== Chlorocebus sabaeus EIF3B, Eukaryotic translation initiation factor 3 subunit B [A0A0D9RYD0] ==

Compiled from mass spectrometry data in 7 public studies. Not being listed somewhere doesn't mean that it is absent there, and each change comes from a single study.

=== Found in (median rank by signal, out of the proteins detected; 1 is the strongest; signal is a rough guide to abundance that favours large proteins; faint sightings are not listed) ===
- COS-7 cells	no. 480 of 7900 (1 study)
- Vero E6 cells (Chlorocebus sabaeus with Severe acute respiratory syndrome coronavirus 2)	no. 550 of 2900 (6 studies, 190 to 1200)
- Vero E6 cells	no. 1200 of 5100 (2 studies)